Ptdss1 Phosphatidylserine synthase 1 in Mus musculus

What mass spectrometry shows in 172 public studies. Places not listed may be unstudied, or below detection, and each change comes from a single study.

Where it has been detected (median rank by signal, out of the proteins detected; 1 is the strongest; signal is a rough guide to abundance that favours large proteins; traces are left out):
• small intestine epithelium — #1600 of 4900 (1 study)
• spinal cord stem cell cultures — #1800 of 4900 (1 study)
• brain endothelial cells — #1900 of 4900 (4 studies, 1700 to 2000)
• hippocampal neurons — #2500 of 8000 (1 study)
• gonadal white adipocytes — #2500 of 7600 (1 study)
• dorsal root ganglion — #2600 of 7900 (3 studies, 2200 to 3500)
• gastric epithelial cells — #2000 of 4400 (1 study)
• calvarial osteoblasts — #2100 of 4800 (1 study)
• hypothalamus — #2800 of 7100 (3 studies, 2300 to 3500)
• pancreatic islets — #3300 of 8400 (3 studies, 3200 to 4900)
• astrocytes — #3000 of 6800 (2 studies, 1800 to 4200)
• spinal cord macrophages — #3300 of 8400 (1 study)
• hepatocytes — #3300 of 7700 (2 studies, 2700 to 3900)
• brown adipose tissue — #2800 of 5400 (2 studies, 2400 to 3200)
• colon epithelium (Mus musculus with Citrobacter rodentium) — #3100 of 6300 (1 study)
• cerebral cortex — #3200 of 6600 (3 studies, 2900 to 4500)
• cardiomyocytes — #3000 of 5800 (2 studies, 2100 to 3900)
• primary neurons — #3900 of 9200 (1 study)
• IMG microglial cells — #3700 of 8100 (1 study)
• pancreas — #3600 of 7400 (2 studies, 2100 to 5000)
• hippocampus — #3200 of 5800 (11 studies, middle half 2900 to 3800)
• cancer-associated fibroblasts — #3100 of 5500 (1 study)
• liver-recruited macrophages — #2900 of 4600 (1 study)
• microglia — #3400 of 6400 (4 studies, 2200 to 4600)
• liver — #3200 of 5800 (28 studies, middle half 2800 to 3500)
• brain — #3300 of 6000 (15 studies, middle half 2500 to 3900)
• blood myeloid cells — #3300 of 6000 (1 study)
• liver endothelial cells — #2800 of 4100 (1 study)
• mini-oocytes — #3400 of 6000 (1 study)
• spinal cord neural stem cells — #3200 of 5400 (1 study)
• embryonic stem cells — #3700 of 7200 (4 studies, 2700 to 4800)
• kidney — #3500 of 6600 (7 studies, 3100 to 6300)
• stomach — #3800 of 7700 (3 studies, 3800 to 4200)
• Paneth cells (Mus musculus with Salmonella enterica) — #3000 of 4600 (1 study)
• small intestine — #3700 of 6900 (1 study)
• sciatic nerve — #3700 of 6800 (2 studies, 2600 to 4800)
• cortical astrocytes — #3600 of 6500 (1 study)
• spinal cord — #3300 of 5300 (2 studies, 1600 to 5000)
• heart — #3500 of 6000 (5 studies, 2000 to 4000)
• immortalized macrophages — #3200 of 4900 (1 study)
• naive CD4+ T cells — #3100 of 4500 (1 study)
• striatum — #4200 of 8300 (2 studies, 3700 to 4800)
• γδT17 cells — #3700 of 6100 (1 study)
• cultured microglia — #4000 of 7000 (1 study)
• bone marrow-derived macrophages — #3800 of 6300 (5 studies, 3500 to 5700)
• T cells — #3800 of 6100 (1 study)
• prefrontal cortex — #3400 of 5100 (3 studies, 3300 to 4400)
• glomeruli — #4800 of 9700 (1 study)
• retina — #3800 of 6100 (3 studies, 3000 to 4000)
• CD8 T cells — #4000 of 6800 (4 studies, 2900 to 4300)
• CGR8 cells — #3800 of 6000 (1 study)
• CD4+ T cells — #4200 of 7200 (2 studies, 3500 to 5000)
• thoracic aorta — #4500 of 7900 (1 study)
• Th2 cells — #4200 of 7100 (1 study)
• cardiac outflow tract — #4000 of 6200 (1 study)
• MutuDC cells — #4100 of 6400 (1 study)
• NSC-34 cells — #4100 of 6300 (1 study)
• embryonic fibroblasts — #4700 of 8200 (5 studies, 3900 to 5200)
• cerebellum — #4300 of 6900 (1 study)
• colon epithelial cells — #4300 of 6800 (3 studies, 2300 to 4400)
• lung — #4700 of 7900 (5 studies, 3200 to 5000)
• NIH-3T3 cells — #4300 of 6800 (1 study)
• spleen — #4900 of 8500 (4 studies, 3200 to 6000)
• cortical neurons — #4300 of 6500 (2 studies, 3800 to 4800)
• forebrain — #4800 of 7600 (1 study)
• intestinal epithelial cells — #4700 of 7300 (1 study)
• embryo head — #4800 of 7400 (1 study)
• colon — #5400 of 9400 (2 studies, 4700 to 6200)
• C2C12 cells — #4800 of 7200 (1 study)
• muscle stem cells — #4700 of 6900 (1 study)
• large intestine — #5100 of 7300 (1 study)
• BV-2 cells — #5400 of 8100 (1 study)
• ovary — #5300 of 7900 (1 study)
• subcutaneous adipose tissue — #5600 of 8700 (1 study)
• MIN6 cells — #5600 of 8300 (1 study)
• intestine — #5500 of 8000 (1 study)
• visceral adipose tissue — #5900 of 8700 (1 study)

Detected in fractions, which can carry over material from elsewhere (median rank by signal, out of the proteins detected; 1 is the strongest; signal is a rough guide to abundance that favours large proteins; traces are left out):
• B16-F10 cells, protein aggregates — #400 of 1400 (1 study)
• bone marrow, membranes — #2100 of 8900 (1 study)

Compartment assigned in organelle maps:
• endoplasmic reticulum and golgi apparatus — E14TG2a cells

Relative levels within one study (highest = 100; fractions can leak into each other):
• dorsal root ganglion 100, sciatic nerve 93, dorsal spinal cord 41
• fractions of 4T1 cells: blebbisomes 100, motile vesicles 81, 2800 g pellet 70, large extracellular vesicles 18

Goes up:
• MYCi361 vs untreated, both activated — primary B cells from mouse lymph nodes — 2.2-fold (n=3)
• Compound 27 Elovl1 inhibitor (5 days) vs vehicle — cytoplasmic fraction of bone marrow cells from INR leukemic mice co-cultured with bone marrow endothelial cells — 1.7-fold (n=3)
• CD3/CD28 activation for 24 h vs non-stimulated, empty vector — primary CD4+ T cells from mice transduced with an empty vector — 1.7-fold (n=4)
• CD3/CD28 activation for 48 h vs non-stimulated, empty vector — primary CD4+ T cells from mice transduced with an empty vector — 1.9-fold (n=4)
• Elp3 knockout vs control, both with 50 nM rapamycin — mouse EPP2 pancreatic cancer cells with doxycycline-induced Cas9 — 3.6-fold (n=5)
• 120 h vs 0 h — mouse embryonic stem cell-derived gastruloids — quantified only in 120 h (n=3)
• 4 weeks vs 1 week of age — liver of C57BL/6J mice — 1.8-fold (n=10)
• zygotene vs leptotene spermatocytes — sorted male germ cells from mouse testis — 1.8-fold (n=3)
• 4 weeks vs 1 week of age — spleen of C57BL/6J mice — 1.6-fold (n=10)

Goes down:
• LPS + IL-4 stimulation vs naive — primary B cells from mouse lymph nodes, activated in culture — 3.2-fold (n=3)
• activated vs naive — primary B cells from mouse lymph nodes — 9-fold (n=3)
• LPS and IL-4 (24 h) vs naive — CD19+ B cells sorted from lymph nodes of adult C57BL/6 mice — 2-fold (n=3)
• anti-CD40 (40 h) vs naive — B cells purified from lymph nodes of adult C57BL/6 mice — 1.7-fold (n=3)
• anti-CD40 + IL-4 (40 h) vs naive — B cells purified from lymph nodes of adult C57BL/6 mice — 2.5-fold (n=3)
• anti-IgM (40 h) vs naive — B cells purified from lymph nodes of adult C57BL/6 mice — 2.4-fold (n=3)
• anti-IgM + anti-CD40 (40 h) vs naive — B cells purified from lymph nodes of adult C57BL/6 mice — 2.5-fold (n=3); this study has 2 more such comparisons
• CD3/CD28 stimulation for 48 h vs not stimulated, Foxk1 knockout — CD8+ T cells from wild-type mice — 1.6-fold (n=4)
• DSS colitis day 10 vs healthy — decellularized extracellular matrix of colon from mice — 3.6-fold (n=5)
• wild-type C. rodentium-attached cells (6 dpi) vs uninfected — EpCAM+ colonic epithelial cells sorted from distal colon of C57BL/6 mice — 1.5-fold (n=3)
• CRM12 C. rodentium-attached cells (6 dpi) vs uninfected — EpCAM+ colonic epithelial cells sorted from distal colon of C57BL/6 mice — 1.4-fold (n=3)
• 48 h of epiblast-like cell induction vs untreated — mouse embryonic stem cells (E14TG2a) differentiated towards epiblast-like cells — 3.1-fold (n=4)
• 72 h of epiblast-like cell induction vs untreated — mouse embryonic stem cells (E14TG2a) differentiated towards epiblast-like cells — 3.8-fold (n=4)
• cyclopiazonic acid (36 h) vs untreated — cranial motor neurons induced from mouse embryonic stem cells — 1.4-fold (n=2)
• type 2 diabetes (DMSO vehicle) vs healthy control — hippocampus of adult mice — 1.5-fold (n=4)
• LPS (24 h) vs untreated, in MARCKS knockout cells — immortalized mouse macrophages with CRISPR MARCKS knockout — 1.5-fold (n=3)
• CCl4 vs olive oil control — liver of male C57BL/6 mice — 1.4-fold (n=3)
• liver-specific Lonp1 knockout vs wild type — liver of mice — 2-fold (n=3)
• hepatocyte-specific Atg7 knockout vs control — cytoplasmic fraction of livers from 3-month-old C57BL/6 mice — 2.1-fold
• smooth muscle-specific LRP1 knockout vs wild type — superior mesenteric artery of 14-week-old mice — quantified only in wild type (n=4)

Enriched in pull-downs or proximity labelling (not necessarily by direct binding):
• anti-RBM5 mouse antibody pull-down vs no-antibody control, R6/2 model — brain tissue of wild-type and R6/2 Huntington's disease model mice, co-immunoprecipitation — quantified only in HD RBM5 mouse Ab (n=4)

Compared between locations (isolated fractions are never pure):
• MoVes vs large EVs — extracellular vesicles from mouse 4T1 breast cancer cells — 3.8-fold higher (n=3)
• isolated brain endothelial cells vs full brain tissue — Mus musculus — 3.4-fold higher (n=4)
• dorsal spinal cord vs dorsal root ganglia — Mus musculus — 2.3-fold lower (n=6)
• kidney vs brain — Mus musculus — 1.4-fold lower (n=2)
• kidney vs liver, ZT4 — Mus musculus nuclear extract — 2.2-fold lower (n=3)
• kidney vs liver, ZT7 — Mus musculus nuclear extract — 2.2-fold lower (n=3)
• lung vs liver, ZT7 — Mus musculus nuclear extract — 1.9-fold lower (n=3)
• lung vs liver, ZT10 — Mus musculus nuclear extract — 2.1-fold lower (n=3)

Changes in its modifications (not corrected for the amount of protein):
• S417 phosphorylation (Q99LH2): TrkC D240A;D242A knock-in vs wild type — cortex of 4-6 week-old mice — 1.5-fold lower (n=4)
• S417 phosphorylation (Q99LH2): pilocarpine-induced status epilepticus vs mock treatment, both 4 h after, diazepam given to both — hippocampus of adult male C57BL/6N mice — 1.8-fold higher (n=4)
• S442 phosphorylation (Q99LH2): dexamethasone vs untreated, both insulin-stimulated — mouse 3T3-L1 adipocytes differentiated in culture — 1.5-fold lower (n=4)
• S442 phosphorylation (Q99LH2): dexamethasone vs untreated, both unstimulated — mouse 3T3-L1 adipocytes differentiated in culture — 1.7-fold lower (n=4)
• S442 phosphorylation (Q99LH2): TNF vs untreated, both unstimulated — mouse 3T3-L1 adipocytes differentiated in culture — 2.1-fold lower (n=4)